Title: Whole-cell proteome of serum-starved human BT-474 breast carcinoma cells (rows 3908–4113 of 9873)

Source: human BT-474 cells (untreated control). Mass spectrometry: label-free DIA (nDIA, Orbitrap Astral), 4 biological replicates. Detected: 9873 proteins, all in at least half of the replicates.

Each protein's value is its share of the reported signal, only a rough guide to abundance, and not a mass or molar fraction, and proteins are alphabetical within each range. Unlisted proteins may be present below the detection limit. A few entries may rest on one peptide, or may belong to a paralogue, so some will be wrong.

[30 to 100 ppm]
ARHGEF2 (Rho guanine nucleotide exchange factor 2)
ARL5B (ADP-ribosylation factor-like protein 5B)
CXCL14 (C-X-C motif chemokine 14)
LACTB (Serine beta-lactamase-like protein LACTB, mitochondrial)
LYAR (Cell growth-regulating nucleolar protein)
RABEPK (Rab9 effector protein with kelch motifs)
RBFOX2 (RNA binding protein fox-1 homolog 2)
SLC1A4 (Neutral amino acid transporter A)
SMG1 (Serine/threonine-protein kinase SMG1)
STX19 (Syntaxin-19)
TMEM106B (Transmembrane protein 106B)
TRMT1 (tRNA (guanine(26)-N(2))-dimethyltransferase)
ZFYVE19 (Abscission/NoCut checkpoint regulator)

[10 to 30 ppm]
ADAP2 (Arf-GAP with dual PH domain-containing protein 2)
AFG2B (ATPase family gene 2 protein homolog B)
AGGF1 (Angiogenic factor with G patch and FHA domains 1)
AGPAT2 (1-acyl-sn-glycerol-3-phosphate acyltransferase beta)
AIDA (Axin interactor, dorsalization-associated protein)
AKAP17A (A-kinase anchor protein 17A)
ALG3 (Dol-P-Man:Man(5)GlcNAc(2)-PP-Dol alpha-1,3-mannosyltransferase)
ANAPC1 (Anaphase-promoting complex subunit 1)
ANAPC2 (Anaphase-promoting complex subunit 2)
ANAPC5 (Anaphase-promoting complex subunit 5)
ANKMY2 (Ankyrin repeat and MYND domain-containing protein 2)
ANO10 (Anoctamin-10)
AP1S2 (AP-1 complex subunit sigma-2)
ARIH1 (E3 ubiquitin-protein ligase ARIH1)
ARPIN (Arpin)
ATAD3B (ATPase family AAA domain-containing protein 3B)
ATP6V1D (V-type proton ATPase subunit D)
ATP9A (Probable phospholipid-transporting ATPase IIA)
BAIAP2L1 (BAR/IMD domain-containing adapter protein 2-like 1)
BCAR1 (Breast cancer anti-estrogen resistance protein 1)
BET1 (BET1 homolog)
BUB1B (Mitotic checkpoint serine/threonine-protein kinase BUB1 beta)
CA2 (Carbonic anhydrase 2)
CA8 (Carbonic anhydrase-related protein)
CAMSAP3 (Calmodulin-regulated spectrin-associated protein 3)
CBLL1 (E3 ubiquitin-protein ligase Hakai)
CDS2 (Phosphatidate cytidylyltransferase 2)
CDYL (Chromodomain Y-like protein)
CENPC (Centromere protein C)
CHAF1B (Chromatin assembly factor 1 subunit B)
CISD1 (CDGSH iron-sulfur domain-containing protein 1)
CMTM4 (CKLF-like MARVEL transmembrane domain-containing protein 4)
COMMD8 (COMM domain-containing protein 8)
COX11 (Cytochrome c oxidase assembly protein COX11, mitochondrial)
CRYM (Ketimine reductase mu-crystallin)
CYP1A1 (Cytochrome P450 1A1)
DAP (Death-associated protein 1)
DCAF11 (DDB1- and CUL4-associated factor 11)
DCTD (Deoxycytidylate deaminase)
DDX19B (ATP-dependent RNA helicase DDX19B)
DGUOK (Deoxyguanosine kinase, mitochondrial)
DHRSX (Polyprenol dehydrogenase)
DNAJC17 (DnaJ homolog subfamily C member 17)
DNTTIP1 (Deoxynucleotidyltransferase terminal-interacting protein 1)
EEFSEC (Selenocysteine-specific elongation factor)
EIF1AD (Probable RNA-binding protein EIF1AD)
EIF4E2 (Eukaryotic translation initiation factor 4E type 2)
EMSY (BRCA2-interacting transcriptional repressor EMSY)
EP400 (E1A-binding protein p400)
EPHA7 (Ephrin type-A receptor 7)
ERAP1 (Endoplasmic reticulum aminopeptidase 1)
ETFDH (Electron transfer flavoprotein-ubiquinone oxidoreductase, mitochondrial)
FAM177A1 (Protein FAM177A1)
FARS2 (Phenylalanine--tRNA ligase, mitochondrial)
FHIP2A (FHF complex subunit HOOK interacting protein 2A)
FHL2 (Four and a half LIM domains protein 2)
FUCA1 (Tissue alpha-L-fucosidase)
GBP2 (Guanylate-binding protein 2)
GFM2 (Ribosome-releasing factor 2, mitochondrial)
GNL2 (Nucleolar GTP-binding protein 2)
GOLGA1 (Golgin subfamily A member 1)
GPALPP1 (GPALPP motifs-containing protein 1)
GPATCH4 (G patch domain-containing protein 4)
GPR89A/GPR89B (Golgi pH regulator A)
GSDMD (Gasdermin-D)
GTF2H2 (General transcription factor IIH subunit 2)
HECTD3 (E3 ubiquitin-protein ligase HECTD3)
HERC2 (E3 ubiquitin-protein ligase HERC2)
HIKESHI (Protein Hikeshi)
HIP1 (Huntingtin-interacting protein 1)
HMCES (Abasic site processing protein HMCES)
HNMT (Histamine N-methyltransferase)
HOOK3 (Protein Hook homolog 3)
HSDL1 (Inactive hydroxysteroid dehydrogenase-like protein 1)
HSPA1L (Heat shock 70 kDa protein 1-like)
IKBKG (NF-kappa-B essential modulator)
INTS4 (Integrator complex subunit 4)
INTS9 (Integrator complex subunit 9)
ITPRID2 (Protein ITPRID2)
IVNS1ABP (Influenza virus NS1A-binding protein)
KIF13A (Kinesin-like protein KIF13A)
KIF20A (Kinesin-like protein KIF20A)
KIF23 (Kinesin-like protein KIF23)
KRI1 (Protein KRI1 homolog)
LTN1 (E3 ubiquitin-protein ligase listerin)
MAP4K5 (Mitogen-activated protein kinase kinase kinase kinase 5)
MAPK8IP3 (C-Jun-amino-terminal kinase-interacting protein 3)
MB (Myoglobin)
MDM1 (Nuclear protein MDM1)
MDP1 (Magnesium-dependent phosphatase 1)
MED29 (Mediator of RNA polymerase II transcription subunit 29)
MED4 (Mediator of RNA polymerase II transcription subunit 4)
METTL1 (tRNA (guanine-N(7)-)-methyltransferase)
METTL16 (RNA N(6)-adenosine-methyltransferase METTL16)
MFSD10 (Major facilitator superfamily domain-containing protein 10)
MLF2 (Myeloid leukemia factor 2)
MOSPD2 (Motile sperm domain-containing protein 2)
MROH1 (Maestro heat-like repeat-containing protein family member 1)
MSH3 (DNA mismatch repair protein Msh3)
MT-CYB (Cytochrome b)
MT-ND4 (NADH-ubiquinone oxidoreductase chain 4)
MTFP1 (Mitochondrial fission process protein 1)
MYCBP2 (E3 ubiquitin-protein ligase MYCBP2)
NAGLU (Alpha-N-acetylglucosaminidase)
NAT14 (Probable N-acetyltransferase 14)
NDC80 (Kinetochore protein NDC80 homolog)
NDUFA3 (NADH dehydrogenase [ubiquinone] 1 alpha subcomplex subunit 3)
NDUFAF5 (Arginine-hydroxylase NDUFAF5, mitochondrial)
NDUFAF7 (Protein arginine methyltransferase NDUFAF7, mitochondrial)
NEDD4 (E3 ubiquitin-protein ligase NEDD4)
NEK7 (Serine/threonine-protein kinase Nek7)
NOA1 (Nitric oxide-associated protein 1)
NOP53 (Ribosome biogenesis protein NOP53)
NOTCH2 (Neurogenic locus notch homolog protein 2)
NR2C2AP (Nuclear receptor 2C2-associated protein)
NRF1 (Nuclear respiratory factor 1)
NUBPL (Iron-sulfur cluster transfer protein NUBPL)
NUF2 (Kinetochore protein Nuf2)
OXR1 (Oxidation resistance protein 1)
P3H1 (Prolyl 3-hydroxylase 1)
PDP1 ([Pyruvate dehydrogenase [acetyl-transferring]]-phosphatase 1, mitochondrial)
PLA2G15 (Lysosomal phospholipase A and acyltransferase)
PLAA (Phospholipase A-2-activating protein)
PMF1 (Polyamine-modulated factor 1)
PML (Protein PML)
POLRMT (DNA-directed RNA polymerase, mitochondrial)
PPHLN1 (Periphilin-1)
PPIP5K2 (Inositol hexakisphosphate and diphosphoinositol-pentakisphosphate kinase 2)
PRKAG2 (5'-AMP-activated protein kinase subunit gamma-2)
PSMG3 (Proteasome assembly chaperone 3)
PTPN2 (Tyrosine-protein phosphatase non-receptor type 2)
PUM3 (Pumilio homolog 3)
PWP1 (Periodic tryptophan protein 1 homolog)
RAB24 (Ras-related protein Rab-24)
RAMACL (RNA guanine-N7 methyltransferase-activating subunit-like protein)
RANBP9 (Ran-binding protein 9)
RNASET2 (Ribonuclease T2)
RPP25L (Ribonuclease P protein subunit p25-like protein)
RPTOR (Regulatory-associated protein of mTOR)
RRM2B (Ribonucleoside-diphosphate reductase subunit M2 B)
SBNO2 (Protein strawberry notch homolog 2)
SCAF1 (Splicing factor, arginine/serine-rich 19)
SCARB1 (Scavenger receptor class B member 1)
SCRN3 (Secernin-3)
SCYL3 (Protein-associating with the carboxyl-terminal domain of ezrin)
SEC22A (Vesicle-trafficking protein SEC22a)
SEC62 (Translocation protein SEC62)
SH3BGRL2 (SH3 domain-binding glutamic acid-rich-like protein 2)
SLC7A6 (Y+L amino acid transporter 2)
SMAD2 (Mothers against decapentaplegic homolog 2)
SMN1 (Survival motor neuron protein)
SOAT1 (Sterol O-acyltransferase 1)
SPP2 (Secreted phosphoprotein 24)
SPTY2D1 (Protein SPT2 homolog)
SQLE (Squalene monooxygenase)
SRC (Proto-oncogene tyrosine-protein kinase Src)
SRP19 (Signal recognition particle 19 kDa protein)
ST3GAL1 (CMP-N-acetylneuraminate-beta-galactosamide-alpha-2,3-sialyltransferase 1)
STAMBP (STAM-binding protein)
STX17 (Syntaxin-17)
SUGP1 (SURP and G-patch domain-containing protein 1)
TBC1D10B (TBC1 domain family member 10B)
TBP (TATA-box-binding protein)
TELO2 (Telomere length regulation protein TEL2 homolog)
TGS1 (Trimethylguanosine synthase)
TIMM8A (Mitochondrial import inner membrane translocase subunit Tim8 A)
TIMMDC1 (Complex I assembly factor TIMMDC1, mitochondrial)
TMEM201 (Transmembrane protein 201)
TNRC18 (Trinucleotide repeat-containing gene 18 protein)
TOMM7 (Mitochondrial import receptor subunit TOM7 homolog)
TOR1B (Torsin-1B)
TRIOBP (TRIO and F-actin-binding protein)
TSC22D4 (TSC22 domain family protein 4)
UBE2E2 (Ubiquitin-conjugating enzyme E2 E2)
UBE2S (Ubiquitin-conjugating enzyme E2 S)
UBR1 (E3 ubiquitin-protein ligase UBR1)
UBR2 (E3 ubiquitin-protein ligase UBR2)
UNC13B (Protein unc-13 homolog B)
URI1 (Unconventional prefoldin RPB5 interactor 1)
VIRMA (Protein virilizer homolog)
VPS13A (Intermembrane lipid transfer protein VPS13A)
VPS13D (Intermembrane lipid transfer protein VPS13D)
VPS37B (Vacuolar protein sorting-associated protein 37B)
WASHC4 (WASH complex subunit 4)
WDFY1 (WD repeat and FYVE domain-containing protein 1)
WDR44 (WD repeat-containing protein 44)
WWP1 (NEDD4-like E3 ubiquitin-protein ligase WWP1)
XPO4 (Exportin-4)
YIPF3 (Protein YIPF3)
YIPF5 (Protein YIPF5)
ZC2HC1A (Zinc finger C2HC domain-containing protein 1A)
ZDHHC13 (Palmitoyltransferase ZDHHC13)
ZZEF1 (Zinc finger ZZ-type and EF-hand domain-containing protein 1)